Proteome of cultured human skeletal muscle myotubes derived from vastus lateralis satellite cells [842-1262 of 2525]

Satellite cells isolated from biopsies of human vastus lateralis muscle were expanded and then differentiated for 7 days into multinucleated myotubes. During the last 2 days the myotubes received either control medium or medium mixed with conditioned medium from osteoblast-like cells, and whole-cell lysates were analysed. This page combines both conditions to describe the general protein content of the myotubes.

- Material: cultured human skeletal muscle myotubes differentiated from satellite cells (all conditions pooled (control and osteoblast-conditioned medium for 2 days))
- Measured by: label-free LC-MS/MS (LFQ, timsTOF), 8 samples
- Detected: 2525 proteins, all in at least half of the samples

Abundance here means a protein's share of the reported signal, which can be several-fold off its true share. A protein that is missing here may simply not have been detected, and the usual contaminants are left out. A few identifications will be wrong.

Rank	Gene	Amount (%)	Found in
842	NDUFV2	0.024	8/8
843	ATAD3A	0.023	8/8
844	S100A4	0.023	8/8
845	ACOT9	0.023	8/8
846	ANXA11	0.023	8/8
847	EIF3C/EIF3CL	0.023	8/8
848	IPO7	0.023	8/8
849	EIF3A	0.023	8/8
850	DYNLL1/DYNLL2	0.023	8/8
851	PRPF8	0.023	8/8
852	DLAT	0.023	8/8
853	AP2A2	0.023	8/8
854	SARS1	0.023	8/8
855	NOMO2/NOMO3	0.023	8/8
856	SCAMP3	0.023	8/8
857	NDUFB10	0.023	8/8
858	ADD1	0.023	8/8
859	SAR1A	0.023	8/8
860	DDRGK1	0.023	8/8
861	SRPRA	0.023	8/8
862	COL3A1	0.023	8/8
863	CRTAP	0.023	8/8
864	DSTN	0.023	8/8
865	SPTLC1	0.023	8/8
866	NDUFS3	0.023	8/8
867	CHTOP	0.023	8/8
868	TNPO1	0.023	8/8
869	SAP18	0.023	7/8
870	TECR	0.023	8/8
871	PLBD2	0.023	8/8
872	RTRAF	0.023	8/8
873	PSMD13	0.023	8/8
874	DDX1	0.023	8/8
875	SYPL1	0.023	6/8
876	LAP3	0.023	8/8
877	MYL9	0.023	7/8
878	AIMP2	0.023	8/8
879	H1-0	0.022	8/8
880	ERO1A	0.022	8/8
881	PAICS	0.022	8/8
882	PSMD7	0.022	8/8
883	SCFD1	0.022	8/8
884	FAHD1	0.022	8/8
885	SSR1	0.022	7/8
886	MARCKS	0.022	7/8
887	CAPN1	0.022	8/8
888	PEA15	0.022	8/8
889	TAX1BP3	0.022	7/8
890	HNRNPH2	0.022	8/8
891	ZMPSTE24	0.022	8/8
892	FBL	0.022	8/8
893	PVR	0.022	8/8
894	MYO18B	0.022	8/8
895	COPS8	0.022	8/8
896	HINT2	0.022	8/8
897	LNPK	0.022	8/8
898	LETM1	0.022	8/8
899	GYS1	0.022	8/8
900	CTNND1	0.022	8/8
901	PALM2AKAP2	0.022	8/8
902	SUCLG2	0.022	8/8
903	FABP3	0.022	8/8
904	VASP	0.022	8/8
905	CBR1	0.022	8/8
906	ACTR1A	0.022	8/8
907	PTGES3	0.022	8/8
908	EMC1	0.022	8/8
909	DAZAP1	0.021	8/8
910	CD248	0.021	8/8
911	ATP6V0A1	0.021	8/8
912	FKBP2	0.021	8/8
913	ARHGEF2	0.021	8/8
914	HADH	0.021	8/8
915	IARS2	0.021	8/8
916	MFGE8	0.021	8/8
917	EIF4A3	0.021	8/8
918	PSMD14	0.021	8/8
919	LOXL2	0.021	8/8
920	SAMM50	0.021	8/8
921	RFTN1	0.021	8/8
922	TXNRD1	0.021	8/8
923	RBX1	0.021	8/8
924	LGALS3	0.021	8/8
925	EMD	0.021	8/8
926	SLC7A5	0.021	8/8
927	NDUFA11	0.021	8/8
928	PSMB3	0.021	8/8
929	POFUT1	0.021	8/8
930	ERGIC1	0.021	8/8
931	ARPC2	0.021	8/8
932	TARDBP	0.021	8/8
933	FAM114A1	0.021	8/8
934	DDX3X	0.021	8/8
935	SF3B2	0.021	8/8
936	SLC25A4	0.021	8/8
937	VPS35	0.021	8/8
938	IARS1	0.021	8/8
939	CHCHD3	0.021	8/8
940	PRRC1	0.021	8/8
941	SERINC1	0.021	7/8
942	CFAP43	0.021	4/8
943	NDUFA12	0.02	8/8
944	SGCG	0.02	7/8
945	NDUFA10	0.02	8/8
946	CTSC	0.02	8/8
947	UFM1	0.02	8/8
948	NDUFS2	0.02	8/8
949	SLC25A24	0.02	8/8
950	RDH11	0.02	8/8
951	SARDH	0.02	6/8
952	ACOT1	0.02	8/8
953	MME	0.02	8/8
954	EEF1A2	0.02	8/8
955	ACAT2	0.02	8/8
956	STX12	0.02	8/8
957	TXNL1	0.02	7/8
958	CTNNB1	0.02	8/8
959	DLST	0.02	7/8
960	STT3B	0.02	8/8
961	SERBP1	0.02	8/8
962	TPP1	0.02	8/8
963	MAGT1	0.02	8/8
964	DST	0.02	8/8
965	RALY	0.02	8/8
966	SBDS	0.02	8/8
967	PCYOX1	0.02	8/8
968	KLC1	0.02	7/8
969	LRPAP1	0.02	7/8
970	SERPINB6	0.02	8/8
971	PRKRA	0.02	8/8
972	INF2	0.02	8/8
973	GLRX	0.02	8/8
974	PMPCB	0.02	8/8
975	U2AF2	0.02	8/8
976	NOP56	0.02	8/8
977	TST	0.02	8/8
978	TMEM33	0.02	8/8
979	TMOD3	0.02	8/8
980	FARSA	0.02	8/8
981	UQCRQ	0.02	8/8
982	NUCB1	0.02	8/8
983	USP5	0.019	8/8
984	ILVBL	0.019	8/8
985	ACADM	0.019	8/8
986	DHCR7	0.019	8/8
987	DDX21	0.019	8/8
988	COX20	0.019	8/8
989	MRPL39	0.019	8/8
990	SF3B3	0.019	8/8
991	IGFBP3	0.019	8/8
992	NDUFB4	0.019	8/8
993	ATIC	0.019	8/8
994	RHOG	0.019	8/8
995	COX7A2	0.019	8/8
996	MLEC	0.019	8/8
997	CAST	0.019	8/8
998	CDV3	0.019	8/8
999	TXNDC12	0.019	8/8
1000	KLHL40	0.019	8/8
1001	TMX3	0.019	8/8
1002	ITGB5	0.019	8/8
1003	EEF1E1	0.019	8/8
1004	CDC37	0.019	8/8
1005	DPP4	0.019	8/8
1006	ADRM1	0.019	8/8
1007	ARL1	0.019	8/8
1008	TGFBI	0.019	8/8
1009	IFITM1/IFITM2/IFITM3	0.019	7/8
1010	CTTN	0.019	8/8
1011	RAB5A	0.019	8/8
1012	ANXA7	0.018	8/8
1013	RRAS2	0.018	8/8
1014	MCU	0.018	8/8
1015	DDB1	0.018	8/8
1016	UTRN	0.018	8/8
1017	PSMA4	0.018	8/8
1018	CNPY4	0.018	8/8
1019	COA4	0.018	8/8
1020	TBCA	0.018	8/8
1021	CCN2	0.018	8/8
1022	TOMM40	0.018	8/8
1023	GNAS	0.018	8/8
1024	TWF1	0.018	8/8
1025	DBI	0.018	8/8
1026	PSMB6	0.018	8/8
1027	SLC25A1	0.018	8/8
1028	SCO1	0.018	8/8
1029	TIMM44	0.018	8/8
1030	PMPCA	0.018	8/8
1031	NUMA1	0.018	8/8
1032	ARSA	0.018	8/8
1033	RCC1	0.018	8/8
1034	LMAN2	0.018	8/8
1035	PFKL	0.018	8/8
1036	FAF2	0.018	8/8
1037	SUPT16H	0.018	8/8
1038	PURB	0.018	8/8
1039	DKC1	0.018	8/8
1040	PDLIM1	0.018	8/8
1041	RBM14	0.018	8/8
1042	ESYT2	0.018	8/8
1043	TNS1	0.018	8/8
1044	NAP1L4	0.018	7/8
1045	STOM	0.017	8/8
1046	CD99	0.017	8/8
1047	LARS1	0.017	8/8
1048	PRMT1	0.017	8/8
1049	DBNL	0.017	8/8
1050	TNNI2	0.017	8/8
1051	PLS3	0.017	8/8
1052	PRPS1	0.017	8/8
1053	FAM98A	0.017	8/8
1054	CMPK1	0.017	8/8
1055	EIF3E	0.017	8/8
1056	NOP58	0.017	8/8
1057	PPIF	0.017	8/8
1058	BUB3	0.017	8/8
1059	TIMM13	0.017	8/8
1060	ARSB	0.017	8/8
1061	NSDHL	0.017	8/8
1062	PRPF19	0.017	8/8
1063	PDCD6IP	0.017	8/8
1064	PTX3	0.017	8/8
1065	GRPEL1	0.017	8/8
1066	POR	0.017	8/8
1067	OCIAD1	0.017	8/8
1068	ATP1B4	0.017	8/8
1069	ATP6V0D1	0.017	8/8
1070	UBAP2L	0.017	8/8
1071	PUF60	0.017	8/8
1072	PTGDS	0.017	7/8
1073	RUVBL1	0.017	8/8
1074	MPRIP	0.017	8/8
1075	MRPL15	0.017	8/8
1076	RPL34	0.017	6/8
1077	MT-ATP8	0.017	6/8
1078	CHMP4B	0.017	8/8
1079	C1orf198	0.017	8/8
1080	PSAT1	0.017	8/8
1081	NIBAN2	0.017	8/8
1082	APOL2	0.017	8/8
1083	ACAD9	0.017	8/8
1084	RBM3	0.017	8/8
1085	SPATS2L	0.017	8/8
1086	KPNA4	0.017	8/8
1087	ATP6V1G1	0.017	8/8
1088	SLC25A13	0.017	8/8
1089	CHCHD2/CHCHD2P9	0.017	8/8
1090	COX6C	0.017	8/8
1091	GRSF1	0.017	8/8
1092	BANF1	0.017	8/8
1093	NPEPPS	0.017	8/8
1094	ALDH4A1	0.017	8/8
1095	SLIRP	0.017	8/8
1096	PTPN1	0.017	8/8
1097	GOLIM4	0.017	8/8
1098	ARPC5	0.017	8/8
1099	DPM1	0.017	8/8
1100	BAX	0.017	8/8
1101	TOR1AIP1	0.017	8/8
1102	ANP32A	0.017	8/8
1103	HSPH1	0.016	8/8
1104	PPA1	0.016	8/8
1105	ADD3	0.016	8/8
1106	MAP1LC3B/MAP1LC3B2	0.016	8/8
1107	MRPL49	0.016	7/8
1108	ABCE1	0.016	8/8
1109	SEC63	0.016	8/8
1110	RBBP4	0.016	8/8
1111	PSMB4	0.016	8/8
1112	LTBP2	0.016	8/8
1113	FKBP7	0.016	8/8
1114	SCCPDH	0.016	8/8
1115	RPL7L1	0.016	8/8
1116	MYH10	0.016	8/8
1117	TRA2A	0.016	8/8
1118	CISD2	0.016	7/8
1119	PDLIM5	0.016	8/8
1120	FDXR	0.016	8/8
1121	CRAT	0.016	8/8
1122	COPZ1	0.016	8/8
1123	NDUFS6	0.016	8/8
1124	AGPS	0.016	8/8
1125	APOOL	0.016	8/8
1126	CCDC47	0.016	8/8
1127	DNAJC3	0.016	8/8
1128	DNAJC10	0.016	8/8
1129	ABCD3	0.016	8/8
1130	PGM1	0.016	8/8
1131	EIF3L	0.016	8/8
1132	UFL1	0.016	8/8
1133	SQSTM1	0.016	8/8
1134	BET1	0.016	7/8
1135	ACSL4	0.016	8/8
1136	ECI1	0.016	8/8
1137	SRP68	0.016	8/8
1138	FDPS	0.016	8/8
1139	MTHFD1	0.016	8/8
1140	TOMM70	0.016	8/8
1141	DCTN1	0.016	8/8
1142	GCN1	0.016	8/8
1143	QARS1	0.016	8/8
1144	PSMD12	0.016	8/8
1145	PSMB5	0.016	8/8
1146	PRKAR2A	0.016	8/8
1147	MAPK1	0.016	8/8
1148	ASAP2/ASAP1	0.016	4/8
1149	NDUFB5	0.016	8/8
1150	HEXA	0.016	8/8
1151	ADGRE5	0.016	8/8
1152	HIP1R	0.016	4/8
1153	RECQL	0.016	8/8
1154	ACSL1	0.016	8/8
1155	EIF3G	0.016	8/8
1156	NLN	0.015	8/8
1157	ELOC	0.015	8/8
1158	G3BP2	0.015	8/8
1159	NDUFB6	0.015	8/8
1160	PPP2CB	0.015	8/8
1161	MT-ATP6	0.015	8/8
1162	PARP1	0.015	8/8
1163	PCMT1	0.015	8/8
1164	TXNDC17	0.015	8/8
1165	RTCA	0.015	7/8
1166	RAB5B	0.015	8/8
1167	GOPC	0.015	6/8
1168	GLRX5	0.015	8/8
1169	EMC2	0.015	8/8
1170	CSNK2A1/CSNK2A3	0.015	8/8
1171	HARS1	0.015	8/8
1172	TFG	0.015	8/8
1173	TIMP2	0.015	8/8
1174	DPP3	0.015	8/8
1175	TARS1	0.015	8/8
1176	PPP1CC	0.015	8/8
1177	PRKACA/PRKACB	0.015	8/8
1178	KDSR	0.015	7/8
1179	PSME1	0.015	7/8
1180	PDCD5	0.015	8/8
1181	ERC1	0.015	7/8
1182	SLC16A1	0.015	7/8
1183	ETHE1	0.015	8/8
1184	GFPT1	0.015	8/8
1185	EIF5B	0.015	8/8
1186	HMOX2	0.015	8/8
1187	ADAR	0.015	8/8
1188	SUB1	0.015	6/8
1189	DDX5	0.015	8/8
1190	SF3B6	0.015	7/8
1191	DARS1	0.015	8/8
1192	SEC13	0.015	7/8
1193	TUBB3	0.015	8/8
1194	SPCS2	0.015	8/8
1195	GBA1	0.015	8/8
1196	EIF1AX/EIF1AY	0.015	8/8
1197	H1-10	0.015	8/8
1198	GCDH	0.015	8/8
1199	PPA2	0.015	8/8
1200	NAPA	0.015	8/8
1201	DMD	0.015	8/8
1202	SF3A1	0.015	8/8
1203	CSE1L	0.015	7/8
1204	TMCO1	0.015	8/8
1205	PARVA	0.015	8/8
1206	ITGA11	0.015	8/8
1207	EIF3B	0.015	8/8
1208	SMIM20	0.015	7/8
1209	NRAS	0.015	8/8
1210	RETSAT	0.015	8/8
1211	SH3GL1	0.015	8/8
1212	PRKAR1A	0.014	8/8
1213	SCAMP2	0.014	8/8
1214	PXDN	0.014	8/8
1215	PSMA2	0.014	8/8
1216	TMED2	0.014	8/8
1217	KCTD12	0.014	8/8
1218	OPA1	0.014	8/8
1219	SUMF2	0.014	8/8
1220	CACYBP	0.014	8/8
1221	SEC23IP	0.014	8/8
1222	CLTA	0.014	8/8
1223	EIF1	0.014	8/8
1224	MMP14	0.014	8/8
1225	AKR7A2	0.014	8/8
1226	EHBP1L1	0.014	8/8
1227	CNDP2	0.014	8/8
1228	UBE2V1	0.014	8/8
1229	PEBP1	0.014	8/8
1230	YARS1	0.014	8/8
1231	NSFL1C	0.014	8/8
1232	ALDH2	0.014	8/8
1233	GGT5	0.014	8/8
1234	FARSB	0.014	8/8
1235	TOLLIP	0.014	6/8
1236	GART	0.014	8/8
1237	DLD	0.014	8/8
1238	MACROD1	0.014	8/8
1239	NID2	0.014	8/8
1240	MAGED2	0.014	8/8
1241	FECH	0.014	6/8
1242	CKMT2	0.014	8/8
1243	IVD	0.014	8/8
1244	EIF3D	0.014	8/8
1245	PELP1	0.014	8/8
1246	CYB5B	0.014	7/8
1247	CSRP1	0.014	8/8
1248	TPP2	0.014	8/8
1249	HMGB1/HMGB1P1	0.014	8/8
1250	MAVS	0.014	8/8
1251	SACM1L	0.014	8/8
1252	SNRPA1	0.014	8/8
1253	EMC4	0.014	7/8
1254	GET3	0.014	8/8
1255	STING1	0.014	8/8
1256	FLII	0.014	8/8
1257	SNRNP200	0.014	8/8
1258	ARF6	0.014	8/8
1259	PSME3	0.014	8/8
1260	TM9SF4	0.014	8/8
1261	PLXNB2	0.014	8/8
1262	XPNPEP1	0.014	8/8